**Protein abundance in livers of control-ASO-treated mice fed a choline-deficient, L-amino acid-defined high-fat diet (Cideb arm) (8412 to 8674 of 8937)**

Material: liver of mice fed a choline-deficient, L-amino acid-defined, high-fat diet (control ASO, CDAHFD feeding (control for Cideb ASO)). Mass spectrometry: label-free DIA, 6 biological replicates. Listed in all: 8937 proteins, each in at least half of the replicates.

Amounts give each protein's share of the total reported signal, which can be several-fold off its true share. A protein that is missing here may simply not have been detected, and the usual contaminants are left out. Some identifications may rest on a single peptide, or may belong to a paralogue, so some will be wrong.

| gene name | accession | protein name | share (ppm) | detected in |
| --- | --- | --- | --- | --- |
| Cox10 | Q8CFY5 | Protoheme IX farnesyltransferase, mitochondrial | 0.57 | 4/6 |
| Gm7298 | A0A0N4SVU1 | Predicted gene 7298 | 0.57 | 3/6 |
| Vgll4 | Q80V24 | Transcription cofactor vestigial-like protein 4 | 0.57 | 6/6 |
| Kdm6a | O70546 | Lysine-specific demethylase 6A | 0.57 | 5/6 |
| Q8BGC1 | Q8BGC1 | UPF0489 protein C5orf22 homolog | 0.57 | 4/6 |
| Terf1 | P70371 | Telomeric repeat-binding factor 1 | 0.57 | 3/6 |
| Ppfia4 | B8QI36 | Liprin-alpha 4 | 0.57 | 5/6 |
| Mark4 | Q8CIP4 | MAP/microtubule affinity-regulating kinase 4 | 0.57 | 5/6 |
| Znf629 | Q6A085 | Zinc finger protein 629 | 0.56 | 6/6 |
| Pbx2/Pbx1/Pbx3 | O35984 | Pre-B-cell leukemia transcription factor 2 | 0.56 | 6/6 |
| Coa8 | Q9CQW7 | Cytochrome c oxidase assembly factor 8 | 0.56 | 6/6 |
| Ppp1r13l | Q5I1X5 | RelA-associated inhibitor | 0.56 | 5/6 |
| Afap1l1 | Q8BZI0 | Actin filament-associated protein 1-like 1 | 0.56 | 6/6 |
| Ppp1r3c | Q7TMB3 | Protein phosphatase 1 regulatory subunit 3C | 0.56 | 4/6 |
| Prc1 | Q99K43 | Protein regulator of cytokinesis 1 | 0.56 | 4/6 |
| Igkv12-46 | A0A140T8P6 | Immunoglobulin kappa variable 12-46 | 0.56 | 4/6 |
| Haus3 | Q8QZX2 | HAUS augmin-like complex subunit 3 | 0.56 | 6/6 |
| Upk1b | Q9Z2C6 | Uroplakin-1b | 0.56 | 4/6 |
| Katnal1 | Q8K0T4 | Katanin p60 ATPase-containing subunit A-like 1 | 0.56 | 4/6 |
| Nprl2 | Q9WUE4 | GATOR1 complex protein NPRL2 | 0.56 | 6/6 |
| Pth1r | P41593 | Parathyroid hormone/parathyroid hormone-related peptide receptor | 0.56 | 5/6 |
| Eapp | Q5BU09 | E2F-associated phosphoprotein | 0.56 | 5/6 |
| Slc25a48 | Q8BW66 | Solute carrier family 25 member 48 | 0.56 | 3/6 |
| Rnf6 | Q9DBU5 | E3 ubiquitin-protein ligase RNF6 | 0.56 | 6/6 |
| Clec10a | P49300 | C-type lectin domain family 10 member A | 0.56 | 3/6 |
| Gstcd | Q5RL51 | Glutathione S-transferase C-terminal domain-containing protein | 0.56 | 6/6 |
| Unc119 | Q9Z2R6 | Protein unc-119 homolog A | 0.56 | 6/6 |
| Itgb2l | Q3UV74 | Integrin beta-2-like protein | 0.56 | 5/6 |
| Nat8f4 | G5E8L3 | N-acetyltransferase 8 (GCN5-related) family member 4 | 0.56 | 3/6 |
| Dennd2a | Q8C4S8 | DENN domain-containing protein 2A | 0.56 | 4/6 |
| Naf1 | Q3UMQ8 | H/ACA ribonucleoprotein complex non-core subunit NAF1 | 0.55 | 6/6 |
| Znf451 | Q8C0P7 | E3 SUMO-protein ligase ZNF451 | 0.55 | 6/6 |
| Kansl1 | Q80TG1 | KAT8 regulatory NSL complex subunit 1 | 0.55 | 6/6 |
| Mrap | Q9D159 | Melanocortin-2 receptor accessory protein | 0.55 | 6/6 |
| Elf2 | Q9JHC9 | ETS-related transcription factor Elf-2 | 0.55 | 5/6 |
| Ebag9 | Q9D0V7 | Receptor-binding cancer antigen expressed on SiSo cells | 0.55 | 3/6 |
| Tuft1 | O08970 | Tuftelin | 0.55 | 5/6 |
| Cped1 | B2RX70 | Cadherin-like and PC-esterase domain containing 1 | 0.54 | 6/6 |
| Pmf1 | Q9CPV5 | Polyamine-modulated factor 1 | 0.54 | 4/6 |
| Ice2 | Q3UZ18 | Little elongation complex subunit 2 | 0.54 | 6/6 |
| Ing5 | Q9D8Y8 | Inhibitor of growth protein 5 | 0.54 | 5/6 |
| Fkbp14 | P59024 | Peptidyl-prolyl cis-trans isomerase FKBP14 | 0.54 | 6/6 |
| Tnip2 | Q99JG7 | TNFAIP3-interacting protein 2 | 0.54 | 6/6 |
| Pcdh12 | O55134 | Protocadherin-12 | 0.54 | 6/6 |
| Gramd1b | Q80TI0 | Protein Aster-B | 0.54 | 3/6 |
| Smn1 | P97801 | Survival motor neuron protein | 0.54 | 5/6 |
| Bicra | F8VPZ9 | BRD4-interacting chromatin-remodeling complex-associated protein | 0.54 | 4/6 |
| Zfp970 | A0A1B0GRI9 | OTTMUSG00000016588 protein | 0.54 | 6/6 |
| Lto1 | Q8CH62 | Protein LTO1 homolog | 0.54 | 3/6 |
| Rnf26 | Q8BUH7 | E3 ubiquitin-protein ligase RNF26 | 0.53 | 5/6 |
| Endov | Q8C9A2 | Endonuclease V | 0.53 | 6/6 |
| Rxrg | P28705 | Retinoic acid receptor RXR-gamma | 0.53 | 5/6 |
| Bend3 | Q6PAL0 | BEN domain-containing protein 3 | 0.53 | 6/6 |
| Ankrd13c | Q3UX43 | Ankyrin repeat domain-containing protein 13C | 0.53 | 6/6 |
| Acod1 | P54987 | Cis-aconitate decarboxylase | 0.53 | 5/6 |
| Klf12 | O35738 | Krueppel-like factor 12 | 0.53 | 6/6 |
| Pamr1 | Q8BU25 | Inactive serine protease PAMR1 | 0.53 | 4/6 |
| Mpc1 | P63030 | Mitochondrial pyruvate carrier 1 | 0.53 | 5/6 |
| Sema4d | O09126 | Semaphorin-4D | 0.52 | 4/6 |
| Prex2 | Q3LAC4 | Phosphatidylinositol 3,4,5-trisphosphate-dependent Rac exchanger 2 protein | 0.52 | 6/6 |
| Selenow | P63300 | Selenoprotein W | 0.52 | 5/6 |
| Sall3/Sall1 | Q62255 | Sal-like protein 3 | 0.52 | 5/6 |
| Gm10033 | A0A1W2P6H7 | Predicted gene 10033 | 0.52 | 6/6 |
| Zap70 | P43404 | Tyrosine-protein kinase ZAP-70 | 0.52 | 5/6 |
| Hlf | Q8BW74 | Hepatic leukemia factor | 0.52 | 3/6 |
| Jak3 | Q62137 | Tyrosine-protein kinase JAK3 | 0.52 | 6/6 |
| Il2rg | P34902 | Cytokine receptor common subunit gamma | 0.52 | 6/6 |
| Siah1a/Siah1b | P61092 | E3 ubiquitin-protein ligase SIAH1A | 0.51 | 6/6 |
| Sytl1 | Q99N80 | Synaptotagmin-like protein 1 | 0.51 | 5/6 |
| Otud5 | Q3U2S4 | OTU domain-containing protein 5 | 0.51 | 6/6 |
| Pde4d | Q01063 | 3',5'-cyclic-AMP phosphodiesterase 4D | 0.51 | 5/6 |
| Zfp217 | Q3U0X6 | Zinc finger protein 217 | 0.51 | 6/6 |
| Ppp1r3d | A2AJW4 | Protein phosphatase 1 regulatory subunit | 0.51 | 5/6 |
| Sp140 | Q6NSQ5 | Sp140 nuclear body protein | 0.51 | 6/6 |
| Daam2 | Q80U19 | Disheveled-associated activator of morphogenesis 2 | 0.51 | 5/6 |
| Ermard | E9Q048 | ER membrane associated RNA degradation | 0.51 | 4/6 |
| Acap1 | Q8K2H4 | Arf-GAP with coiled-coil, ANK repeat and PH domain-containing protein 1 | 0.51 | 5/6 |
| Pcnx3 | Q8VI59 | Pecanex-like protein 3 | 0.51 | 4/6 |
| Ksr1 | Q61097 | Kinase suppressor of Ras 1 | 0.51 | 4/6 |
| Otud3 | B1AZ99 | OTU domain-containing protein 3 | 0.5 | 6/6 |
| Mtrr | Q8C1A3 | Methionine synthase reductase | 0.5 | 3/6 |
| Fam104a | A2A6P4 | Family with sequence similarity 104, member A | 0.5 | 6/6 |
| Cd86 | P42082 | T-lymphocyte activation antigen CD86 | 0.5 | 4/6 |
| Bcdin3d | Q91YP1 | RNA 5'-monophosphate methyltransferase | 0.5 | 6/6 |
| Map1b | P14873 | Microtubule-associated protein 1B | 0.5 | 4/6 |
| Ppdpf | Q9CR37 | Pancreatic progenitor cell differentiation and proliferation factor | 0.5 | 6/6 |
| Mtcl2 | E1U8D0 | Microtubule cross-linking factor 2 | 0.5 | 6/6 |
| Tpx2 | A2APB8 | Targeting protein for Xklp2 | 0.5 | 4/6 |
| Cuedc2 | Q9CXX9 | CUE domain-containing protein 2 | 0.5 | 6/6 |
| Tmem147 | Q9CQG6 | BOS complex subunit TMEM147 | 0.5 | 6/6 |
| Klhl1 | Q9JI74 | Kelch-like protein 1 | 0.5 | 5/6 |
| Zg16 | Q8K0C5 | Zymogen granule membrane protein 16 | 0.5 | 4/6 |
| Crebl2 | Q32M00 | cAMP-responsive element-binding protein-like 2 | 0.5 | 4/6 |
| Slc22a26 | Q91WJ2 | Solute carrier family 22 (organic cation transporter), member 26 | 0.5 | 4/6 |
| Ccr5 | P51682 | C-C chemokine receptor type 5 | 0.5 | 3/6 |
| Atrip | Q8BMG1 | ATR-interacting protein | 0.5 | 6/6 |
| Tubgcp5 | Q8BKN5 | Gamma-tubulin complex component 5 | 0.49 | 6/6 |
| P3h3 | Q8CG70 | Prolyl 3-hydroxylase 3 | 0.49 | 4/6 |
| Selenon | D3Z2R5 | Selenoprotein N | 0.49 | 3/6 |
| Cep250 | Q60952 | Centrosome-associated protein CEP250 | 0.49 | 6/6 |
| Qpct | Q9CYK2 | Glutaminyl-peptide cyclotransferase | 0.49 | 5/6 |
| Kif11 | Q6P9P6 | Kinesin-like protein KIF11 | 0.49 | 3/6 |
| Btbd2 | E9PY28 | BTB (POZ) domain containing 2 | 0.48 | 4/6 |
| Vipr1 | P97751 | Vasoactive intestinal polypeptide receptor 1 | 0.48 | 3/6 |
| Phlpp1 | Q8CHE4 | PH domain leucine-rich repeat-containing protein phosphatase 1 | 0.48 | 4/6 |
| Fchsd1 | Q6PFY1 | F-BAR and double SH3 domains protein 1 | 0.48 | 4/6 |
| Rasal3 | Q8C2K5 | RAS protein activator like-3 | 0.48 | 5/6 |
| Mcemp1 | Q9D8U6 | Mast cell-expressed membrane protein 1 | 0.48 | 3/6 |
| Yeats2 | Q3TUF7 | YEATS domain-containing protein 2 | 0.48 | 4/6 |
| Spata2 | Q8K004 | Spermatogenesis-associated protein 2 | 0.48 | 3/6 |
| Lurap1l | Q8K2P1 | Leucine rich adaptor protein 1-like | 0.47 | 3/6 |
| Atn1 | O35126 | Atrophin-1 | 0.47 | 6/6 |
| Ptpro | E9Q612 | Receptor-type tyrosine-protein phosphatase O | 0.47 | 5/6 |
| Defa2/Defa3/Defa8/… | P28309 | Alpha-defensin 2 | 0.47 | 4/6 |
| Plcb2 | A3KGF7 | 1-phosphatidylinositol 4,5-bisphosphate phosphodiesterase beta-2 | 0.47 | 3/6 |
| Ift172 | Q6VH22 | Intraflagellar transport protein 172 homolog | 0.47 | 4/6 |
| B430306N03Rik | Q8BNV8 | CRKD-binding protein | 0.47 | 6/6 |
| Cep68 | Q8C0D9 | Centrosomal protein of 68 kDa | 0.47 | 6/6 |
| Pear1 | Q8VIK5 | Platelet endothelial aggregation receptor 1 | 0.47 | 3/6 |
| Plac9 | Q8K262 | Placenta-specific protein 9 | 0.47 | 3/6 |
| Zcchc7 | B1AX39 | Zinc finger CCHC domain-containing protein 7 | 0.47 | 6/6 |
| Dedd | Q9Z1L3 | Death effector domain-containing protein | 0.47 | 5/6 |
| Orc5 | Q9WUV0 | Origin recognition complex subunit 5 | 0.47 | 5/6 |
| Usp22 | Q5DU02 | Ubiquitin carboxyl-terminal hydrolase 22 | 0.47 | 5/6 |
| Xpr1 | Q9Z0U0 | Solute carrier family 53 member 1 | 0.46 | 4/6 |
| Igkv8-19 | A0A140T8M4 | Immunoglobulin kappa variable 8-19 | 0.46 | 3/6 |
| Cldn14 | Q9Z0S3 | Claudin-14 | 0.46 | 6/6 |
| Ankrd11 | E9Q4F7 | Ankyrin repeat domain-containing protein 11 | 0.46 | 6/6 |
| Fzr1 | Q9R1K5 | Fizzy-related protein homolog | 0.46 | 4/6 |
| Hemk1 | Q921L7 | MTRF1L release factor glutamine methyltransferase | 0.46 | 5/6 |
| Ophn1 | Q99J31 | Oligophrenin-1 | 0.46 | 5/6 |
| Calhm6 | Q8C9E8 | Calcium homeostasis modulator protein 6 | 0.46 | 6/6 |
| Sos2 | Q02384 | Son of sevenless homolog 2 | 0.46 | 4/6 |
| Tent5a | D3Z5S8 | Terminal nucleotidyltransferase 5A | 0.46 | 5/6 |
| Zbtb48 | Q1H9T6 | Zinc finger and BTB domain-containing protein 48 | 0.46 | 5/6 |
| Sfmbt1 | Q9JMD1 | Scm-like with four MBT domains protein 1 | 0.46 | 5/6 |
| Mtmr4 | Q91XS1 | Phosphatidylinositol-3,5-bisphosphate 3-phosphatase MTMR4 | 0.46 | 5/6 |
| Aggf1 | Q7TN31 | Angiogenic factor with G patch and FHA domains 1 | 0.46 | 4/6 |
| Apba1 | B2RUJ5 | Amyloid-beta A4 precursor protein-binding family A member 1 | 0.46 | 6/6 |
| Mxra7 | Q9CZH7 | Matrix-remodeling-associated protein 7 | 0.46 | 6/6 |
| H2-T24 | F8VQG4 | Histocompatibility 2, T region locus 24 | 0.45 | 5/6 |
| G0s2 | Q61585 | G0/G1 switch protein 2 | 0.45 | 5/6 |
| Znf260/Znf146 | Q62513 | Zinc finger protein 260 | 0.45 | 6/6 |
| Sesn3 | Q9CYP7 | Sestrin-3 | 0.45 | 3/6 |
| Dnase1l1 | Q9D7J6 | Deoxyribonuclease-1-like 1 | 0.45 | 5/6 |
| Gmcl1 | Q920G9 | Germ cell-less protein-like 1 | 0.45 | 6/6 |
| C5ar2 | Q8BW93 | C5a anaphylatoxin chemotactic receptor 2 | 0.45 | 4/6 |
| Poc5 | Q9DBS8 | Centrosomal protein POC5 | 0.45 | 5/6 |
| Igsf5 | Q7TSN7 | Immunoglobulin superfamily member 5 | 0.45 | 5/6 |
| Tm2d1 | Q99MB3 | TM2 domain-containing protein 1 | 0.45 | 5/6 |
| Cpa1 | Q7TPZ8 | Carboxypeptidase A1 | 0.45 | 4/6 |
| Hmmr | Q00547 | Hyaluronan mediated motility receptor | 0.45 | 3/6 |
| Zdhhc7 | Q91WU6 | Palmitoyltransferase ZDHHC7 | 0.45 | 5/6 |
| Tbc1d22b | Q80VE5 | TBC1 domain family, member 22B | 0.45 | 5/6 |
| Leprot | O89013 | Leptin receptor gene-related protein | 0.45 | 6/6 |
| Cfap251 | E9Q743 | Cilia- and flagella-associated protein 251 | 0.45 | 3/6 |
| Dchs1 | E9PVD3 | Protocadherin-16 | 0.44 | 5/6 |
| Chp2 | Q9D869 | Calcineurin B homologous protein 2 | 0.44 | 4/6 |
| Znf513 | Q6PD29 | Zinc finger protein 513 | 0.44 | 5/6 |
| Armcx2 | Q6A058 | Armadillo repeat-containing X-linked protein 2 | 0.44 | 6/6 |
| Rap1gap2 | Q5SVL6 | Rap1 GTPase-activating protein 2 | 0.44 | 5/6 |
| Neurl4 | Q5NCX5 | Neuralized-like protein 4 | 0.44 | 5/6 |
| Marchf8 | Q9DBD2 | E3 ubiquitin-protein ligase MARCHF8 | 0.44 | 6/6 |
| Nudt15 | Q8BG93 | Nucleotide triphosphate diphosphatase NUDT15 | 0.44 | 6/6 |
| Cyb561d2 | Q9WUE3 | Transmembrane reductase CYB561D2 | 0.44 | 3/6 |
| Vill | Q91YD6 | Villin-like protein | 0.44 | 3/6 |
| Ncaph2 | Q8BSP2 | Condensin-2 complex subunit H2 | 0.43 | 5/6 |
| Maf1 | Q9D0U6 | Repressor of RNA polymerase III transcription MAF1 homolog | 0.43 | 3/6 |
| Kmt2a | P55200 | Histone-lysine N-methyltransferase 2A | 0.43 | 5/6 |
| Nlrp12 | E9Q5R7 | NACHT, LRR and PYD domains-containing protein 12 | 0.43 | 5/6 |
| Clk1 | P22518 | Dual specificity protein kinase CLK1 | 0.43 | 6/6 |
| Ighv2-5 | A0A075B5Q3 | Immunoglobulin heavy variable 2-5 | 0.43 | 3/6 |
| Scai | Q8C8N2 | Protein SCAI | 0.43 | 6/6 |
| Mast4 | Q811L6 | Microtubule-associated serine/threonine-protein kinase 4 | 0.43 | 5/6 |
| Csf2rb/Csf2rb2 | P26955 | Cytokine receptor common subunit beta | 0.43 | 5/6 |
| Sp4 | Q62445 | Transcription factor Sp4 | 0.42 | 6/6 |
| Zbtb45 | Q52KG4 | Zinc finger and BTB domain-containing protein 45 | 0.42 | 4/6 |
| Ubxn2b | Q0KL01 | UBX domain-containing protein 2B | 0.42 | 6/6 |
| Rab11fip5 | Q8R361 | Rab11 family-interacting protein 5 | 0.42 | 4/6 |
| Snrnp48 | Q9D361 | U11/U12 small nuclear ribonucleoprotein 48 kDa protein | 0.42 | 6/6 |
| Timeless | Q9R1X4 | Protein timeless homolog | 0.42 | 4/6 |
| Smyd3 | Q9CWR2 | Histone-lysine N-methyltransferase SMYD3 | 0.42 | 3/6 |
| Dtwd1 | Q9D8U7 | tRNA-uridine aminocarboxypropyltransferase 1 | 0.42 | 3/6 |
| Tspan15 | F7BWT7 | Tetraspanin-15 | 0.41 | 4/6 |
| Bcor | Q8CGN4 | BCL-6 corepressor | 0.41 | 6/6 |
| Tmem276 | P0DW86 | Transmembrane protein 276 | 0.41 | 3/6 |
| Sdc2 | P43407 | Syndecan-2 | 0.41 | 6/6 |
| Ezh2 | Q61188 | Histone-lysine N-methyltransferase EZH2 | 0.41 | 6/6 |
| Zfp119a | Q9JIC0 | KRAB zinc finger protein | 0.41 | 6/6 |
| Sh3bp5l | Q99LH9 | SH3 domain-binding protein 5-like | 0.41 | 6/6 |
| Usp20 | Q8C6M1 | Ubiquitin carboxyl-terminal hydrolase 20 | 0.41 | 6/6 |
| Ptprs | B0V2N1 | Receptor-type tyrosine-protein phosphatase S | 0.41 | 5/6 |
| Rab11fip4 | Q8BQP8 | Rab11 family-interacting protein 4 | 0.41 | 3/6 |
| Eeig1 | Q78T81 | Early estrogen-induced gene 1 protein | 0.41 | 6/6 |
| Bank1 | Q80VH0 | B-cell scaffold protein with ankyrin repeats | 0.4 | 6/6 |
| Agtr1a | P29754 | Type-1 angiotensin II receptor A | 0.4 | 3/6 |
| Q9D8N1 | Q9D8N1 | Uncharacterized protein C11orf24 homolog | 0.4 | 4/6 |
| Fbxw17 | Q8CFE8 | F-box and WD-40 domain protein 17 | 0.4 | 5/6 |
| Usp42 | B2RQC2 | Ubiquitin carboxyl-terminal hydrolase 42 | 0.4 | 4/6 |
| Etv3 | Q8R4Z4 | ETS translocation variant 3 | 0.4 | 4/6 |
| Ppp1r13b | Q62415 | Apoptosis-stimulating of p53 protein 1 | 0.4 | 4/6 |
| Vash1 | Q8C1W1 | Tubulinyl-Tyr carboxypeptidase 1 | 0.4 | 4/6 |
| Rnase2b | O35292 | Ribonuclease 2B | 0.4 | 4/6 |
| Ighv1-5 | A0A075B5T5 | Immunoglobulin heavy variable V1-5 | 0.4 | 4/6 |
| Anapc11 | Q9CPX9 | Anaphase-promoting complex subunit 11 | 0.4 | 4/6 |
| Plp2 | Q9R1Q7 | Proteolipid protein 2 | 0.4 | 6/6 |
| Frmd6 | Q8C0V9 | FERM domain-containing protein 6 | 0.4 | 5/6 |
| Katnb1 | Q8BG40 | Katanin p80 WD40 repeat-containing subunit B1 | 0.4 | 4/6 |
| Cma1 | P21844 | Chymase | 0.4 | 4/6 |
| Foxp1 | P58462 | Forkhead box protein P1 | 0.4 | 6/6 |
| Mmp15 | O54732 | Matrix metalloproteinase-15 | 0.4 | 5/6 |
| Tanc2 | A2A690 | Protein TANC2 | 0.39 | 6/6 |
| Sh3bp4 | Q921I6 | SH3 domain-binding protein 4 | 0.39 | 3/6 |
| Paat | Q9D2Q3 | ATPase PAAT | 0.39 | 6/6 |
| Eif1b | Q9CXU9 | Eukaryotic translation initiation factor 1b | 0.39 | 6/6 |
| Tifab | Q8JZM6 | TRAF-interacting protein with FHA domain-containing protein B | 0.39 | 3/6 |
| Acot6 | Q32Q92 | Acyl-coenzyme A thioesterase 6 | 0.39 | 4/6 |
| Zfand5 | O88878 | AN1-type zinc finger protein 5 | 0.39 | 5/6 |
| Atat1 | Q8K341 | Alpha-tubulin N-acetyltransferase 1 | 0.39 | 4/6 |
| Cyb5rl | B1AS42 | NADH-cytochrome b5 reductase-like | 0.39 | 5/6 |
| Coprs | Q9CQ13 | Coordinator of PRMT5 and differentiation stimulator | 0.39 | 5/6 |
| Hnf1b | P27889 | Hepatocyte nuclear factor 1-beta | 0.39 | 4/6 |
| Arap2 | Q8BZ05 | Arf-GAP with Rho-GAP domain, ANK repeat and PH domain-containing protein 2 | 0.39 | 4/6 |
| Cd300ld | Q8VCH2 | CMRF35-like molecule 5 | 0.38 | 5/6 |
| Wrap73 | Q9JM98 | WD repeat-containing protein WRAP73 | 0.38 | 4/6 |
| Plau | P06869 | Urokinase-type plasminogen activator | 0.38 | 5/6 |
| Itpka | Q8R071 | Inositol-trisphosphate 3-kinase A | 0.38 | 4/6 |
| Kdm4b | Q91VY5 | Lysine-specific demethylase 4B | 0.38 | 5/6 |
| Tceal8 | Q9CZY2 | Transcription elongation factor A protein-like 8 | 0.38 | 4/6 |
| Mrs2 | Q5NCE8 | Magnesium transporter MRS2 homolog, mitochondrial | 0.38 | 4/6 |
| Morc2a | Q69ZX6 | ATPase MORC2A | 0.38 | 3/6 |
| Aatk | Q80YE4 | Serine/threonine-protein kinase LMTK1 | 0.38 | 6/6 |
| Enah | Q03173 | Protein enabled homolog | 0.38 | 4/6 |
| Epsti1 | Q8VDI1 | Epithelial-stromal interaction protein 1 | 0.38 | 4/6 |
| Hirip3 | Q8BLH7 | HIRA-interacting protein 3 | 0.38 | 4/6 |
| H2ac21/H2ax | Q64522 | Histone H2A type 2-B | 0.38 | 6/6 |
| Igsf6 | P0C6B7 | Immunoglobulin superfamily member 6 | 0.38 | 6/6 |
| Trappc6a | Q78XR0 | Trafficking protein particle complex subunit 6A | 0.38 | 6/6 |
| Limk1 | P53668 | LIM domain kinase 1 | 0.38 | 3/6 |
| Mex3c | Q05A36 | RNA-binding E3 ubiquitin-protein ligase MEX3C | 0.38 | 6/6 |
| Pomgnt2 | Q8BW41 | Protein O-linked-mannose beta-1,4-N-acetylglucosaminyltransferase 2 | 0.38 | 3/6 |
| Bbc3 | Q99ML1 | Bcl-2-binding component 3 | 0.37 | 3/6 |
| Phf12 | Q5SPL2 | PHD finger protein 12 | 0.37 | 5/6 |
| Nipa2 | Q9JJC8 | Magnesium transporter NIPA2 | 0.37 | 5/6 |
| Tmem115 | Q9WUH1 | Transmembrane protein 115 | 0.37 | 5/6 |
| Foxn3 | Q499D0 | Forkhead box protein N3 | 0.37 | 6/6 |
| Rbm12b2 | Q66JV4 | RNA-binding protein 12B-B | 0.37 | 5/6 |
| Dgcr6 | O35347 | Protein DGCR6 | 0.37 | 5/6 |
| Aurkb | O70126 | Aurora kinase B | 0.37 | 5/6 |
| Ctnnbip1 | Q9JJN6 | Beta-catenin-interacting protein 1 | 0.37 | 3/6 |
| Cerk | Q8K4Q7 | Ceramide kinase | 0.37 | 6/6 |
| Sh3rf1 | Q69ZI1 | E3 ubiquitin-protein ligase SH3RF1 | 0.37 | 4/6 |
| Slc25a38 | Q91XD8 | Mitochondrial glycine transporter | 0.37 | 4/6 |
| Abca2 | P41234 | ATP-binding cassette sub-family A member 2 | 0.37 | 3/6 |
| Nbea | Q9EPN1 | Neurobeachin | 0.37 | 5/6 |
| Cdc42ep5 | Q9Z0X0 | Cdc42 effector protein 5 | 0.37 | 4/6 |
| Ccdc174 | Q3U155 | Coiled-coil domain-containing protein 174 | 0.37 | 6/6 |
| Unc5b | Q8K1S3 | Netrin receptor UNC5B | 0.37 | 4/6 |
| Ssh2 | Q5SW75 | Protein phosphatase Slingshot homolog 2 | 0.37 | 4/6 |
| Ica1 | P97411 | Islet cell autoantigen 1 | 0.37 | 5/6 |
| Ogfrl1 | Q8VE52 | Opioid growth factor receptor-like protein 1 | 0.37 | 5/6 |
| Wdhd1 | P59328 | WD repeat and HMG-box DNA-binding protein 1 | 0.37 | 3/6 |
| Limch1 | Q3UH68 | LIM and calponin homology domains-containing protein 1 | 0.37 | 3/6 |